# Mus musculus Fdx2 (Ferredoxin-2, mitochondrial)

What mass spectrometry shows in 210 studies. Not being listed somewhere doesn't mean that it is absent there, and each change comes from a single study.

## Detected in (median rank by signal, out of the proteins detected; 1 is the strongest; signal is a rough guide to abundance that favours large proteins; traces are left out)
  hepatoma cells  #1600 of 8600 (1 study)
  hepatocytes  #1100 of 3900 (3 studies, 430 to 1600)
  cortex  #1900 of 6700 (1 study)
  glomerulus  #1900 of 6300 (3 studies, 1700 to 4100)
  morula  #1700 of 4300 (2 studies, 1100 to 2300)
  heart  #1800 of 4500 (18 studies, middle half 1400 to 2200)
  oocytes and preimplantation embryos  #1400 of 2600 (1 study)
  gonadal white adipocytes  #2400 of 7600 (1 study)
  neural progenitor cells  #2200 of 6300 (1 study)
  cardiomyocytes  #2300 of 5800 (2 studies, 2000 to 2600)
  renal proximal tubule cells  #1400 of 2000 (1 study)
  IMG microglial cells  #2800 of 7700 (2 studies, 2700 to 2800)
  splenic red pulp macrophages  #2700 of 6400 (1 study)
  skeletal muscle  #2400 of 5200 (4 studies, 1700 to 3300)
  midbrain  #2400 of 5100 (1 study)
  neuroblastoma tumor  #3100 of 8200 (2 studies, 1800 to 4300)
  hippocampus  #2600 of 6000 (13 studies, middle half 2200 to 3300)
  immortalized bone marrow-derived macrophages  #2300 of 4600 (2 studies, 1500 to 3200)
  brown adipose tissue  #2500 of 5300 (5 studies, 1500 to 3400)
  peritoneal macrophages  #2900 of 6800 (1 study)
  Y1 cells  #2000 of 3400 (1 study)
  left ventricle  #2500 of 4900 (4 studies, 1700 to 2700)
  pancreatic cancer organoids  #2600 of 5100 (1 study)
  right ventricle  #2600 of 4900 (3 studies, 1900 to 2600)
  olfactory bulb  #2200 of 3600 (1 study)
  microglia  #3000 of 6300 (3 studies, 2300 to 5500)
  hypothalamus  #3000 of 6300 (5 studies, 1800 to 3500)
  kidney  #3100 of 6700 (11 studies, middle half 2900 to 3900)
  liver  #2900 of 5600 (42 studies, middle half 2200 to 3200)
  blastocyst  #2800 of 5200 (2 studies, 2600 to 3000)
  right atrium  #2900 of 5500 (1 study)
  intestinal crypts  #2500 of 4100 (1 study)
  cerebral cortex  #3200 of 6800 (7 studies, 2300 to 5300)
  astrocytes  #3200 of 6800 (2 studies, 1500 to 4900)
  left atrium  #2900 of 5500 (1 study)
  kidney tubules  #3100 of 6100 (2 studies, 2900 to 3200)
  heart left ventricle  #2600 of 4200 (1 study)
  frontal cortex  #2600 of 4200 (1 study)
  pancreatic islets  #3400 of 7200 (4 studies, 2400 to 5000)
  nucleus accumbens  #3000 of 5400 (1 study)
  soleus muscle  #2800 of 4800 (3 studies, 890 to 2900)
  oocytes  #2800 of 4700 (2 studies, 2400 to 3300)
  C2C12 myotubes  #3000 of 5300 (2 studies, 1900 to 4200)
  BMA3.1A7 cells  #3100 of 5500 (1 study)
  mast cells  #3400 of 6600 (1 study)
  intestine  #3800 of 7800 (2 studies, 3500 to 4100)
  adipose tissue  #3400 of 6500 (1 study)
  CD8+ T cells  #3600 of 7100 (5 studies, 3200 to 4100)
  pluripotent stem cells  #3600 of 7000 (1 study)
  pancreatic cancer cells  #3700 of 7100 (1 study)
  gastrocnemius muscle  #3000 of 4700 (2 studies, 2600 to 3400)
  RAW264.7 cells  #3400 of 5700 (2 studies, 2900 to 3800)
  cerebellum  #3600 of 6300 (2 studies, 3400 to 3800)
  striatum  #3700 of 6700 (4 studies, 2400 to 5400)
  CD4+ T cells  #3900 of 7400 (3 studies, 3900 to 4100)
  brain endothelial cells  #3900 of 7200 (1 study)
  Hepa 1-6 cells  #4000 of 7800 (1 study)
  brain  #3600 of 6100 (19 studies, middle half 3000 to 3800)
  cortical neurons  #3600 of 6000 (1 study)
  spinal cord  #4000 of 6900 (1 study)
  diaphragm  #3700 of 6100 (1 study)
  primary myoblasts  #3800 of 6000 (1 study)
  immortalized macrophages  #3400 of 4900 (1 study)
  embryonic fibroblasts  #4100 of 6900 (7 studies, 2700 to 4800)
  BV-2 cells  #4500 of 8100 (1 study)
  dorsal root ganglion  #4700 of 8800 (2 studies, 4400 to 5000)
  testis  #4900 of 9600 (2 studies, 4300 to 5500)
  femur  #4000 of 6200 (1 study)
  cytotoxic T cells  #4100 of 6300 (2 studies, 4000 to 4100)
  embryonic stem cells  #4200 of 6800 (5 studies, 1800 to 4700)
  sciatic nerve  #4400 of 7100 (2 studies, 4100 to 4600)
  spleen  #4700 of 8300 (5 studies, 3100 to 5600)
  prefrontal cortex  #4200 of 6400 (1 study)
  spinal cord stem cell cultures  #4600 of 7700 (1 study)
  stomach  #4800 of 8000 (2 studies, 3800 to 5800)
  forearm bone  #4300 of 6400 (1 study)
  C2C12 cells  #4600 of 7200 (1 study)
  kidney glomerulus  #5100 of 8800 (1 study)
  MIN6 cells  #5100 of 8300 (1 study)
  ovary  #5000 of 7900 (1 study)
  colon epithelial cells  #4600 of 6800 (1 study)
  thymus  #5200 of 8000 (1 study)
  hippocampal neurons  #5300 of 8000 (1 study)
  thalamus  #5600 of 8800 (1 study)
  glomeruli  #6000 of 9700 (1 study)

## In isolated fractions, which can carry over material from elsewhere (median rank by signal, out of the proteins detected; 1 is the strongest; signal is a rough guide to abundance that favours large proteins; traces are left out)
  gonadal white adipocytes, culture medium  #280 of 6900 (1 study)
  liver, mitochondria  #480 of 2000 (1 study)
  heart, mitochondria  #640 of 3000 (1 study)

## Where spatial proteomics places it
  mitochondrion  liver, E14TG2a cells

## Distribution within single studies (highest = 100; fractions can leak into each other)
  liver 100, brain 65, kidney 53
  heart 100, kidney 65, liver 44, brain 26, down to large intestine 8
  fractions of 4T1 cells: motile vesicles 100, blebbisomes 16, 2800 g pellet 5, large extracellular vesicles 1

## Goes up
  4 weeks vs 1 week of age — brain of C57BL/6J mice — 2.1x (n=9)
  sorafenib vs DMSO — C2C12 mouse myotubes — 1.6x (n=3)
  CD3/CD28 activation for 48 h vs non-stimulated, empty vector — primary CD4+ T cells from mice transduced with an empty vector — 1.7x (n=4)
  Ssbp1 knockout vs control — ultrapure mitochondria isolated from hearts of 17-week-old mice — 1.8x (n=5)
  high-fat diet-induced obesity vs chow-fed control — inguinal white adipose tissue of adult male C57BL/6J mice — 2.1x (n=5)
  4 weeks vs 1 week of age — kidney of C57BL/6J mice — 1.9x (n=10)
  DEN-induced tumor vs saline-treated liver — mitochondria isolated from liver of adult C3H/HeJ mice — 1.8x (n=8)
  liver-specific Lonp1 knockout vs wild type — liver of mice — 2.5x (n=3)
  zygotene vs leptotene spermatocytes — sorted male germ cells from mouse testis — 1.6x (n=3)
  cold (5 °C) vs thermoneutral (30 °C), 3 weeks — subcutaneous white adipose tissue of male C57BL/6J mice — 3.2x (n=5)

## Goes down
  Usp30 knockout vs wild type, IL-2 maintained — in vitro activated cytotoxic T lymphocytes from mouse, maintained in IL-2 — 9.2x (n=4)
  Usp30 knockout vs wild type, both restimulated with anti-CD3 for 4.5 h — in vitro activated cytotoxic T lymphocytes from mouse, maintained in IL-2 — 6.5x (n=4)
  Usp30 knockout vs wild type, both restimulated with anti-CD3 for 4.5 h plus cycloheximide — in vitro activated cytotoxic T lymphocytes from mouse, maintained in IL-2 — 30x (n=4)
  cycloheximide vs none, during 4.5 h anti-CD3 restimulation, Usp30 knockout — in vitro activated cytotoxic T lymphocytes from mouse, maintained in IL-2 — 7.8x (n=4)
  Neisseria OMVs (50 µg/mL, 24 h) vs PBS — mouse macrophages in culture — 1.9x (n=3)
  postnatal day 5 vs day 2 — oocytes isolated from mouse ovaries — 2.6x (n=6)
  24 h 2D culture of primary hepatocytes vs whole liver — primary hepatocytes isolated from liver of adult male C57BL/6NTac mice and 2D-cultured vs liver of adult male C57BL/6NTac mice — 2.2x (n=8)
  Pkp2 conditional knockout vs control — right ventricle of mice — 1.4x (n=5)

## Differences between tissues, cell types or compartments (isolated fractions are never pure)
  MoVes vs large EVs — extracellular vesicles from mouse 4T1 breast cancer cells — 99x higher (n=3)
  dorsal spinal cord vs dorsal root ganglia — Mus musculus — 1.5x higher (n=6)
  liver vs brain — Mus musculus — 1.5x higher (n=2)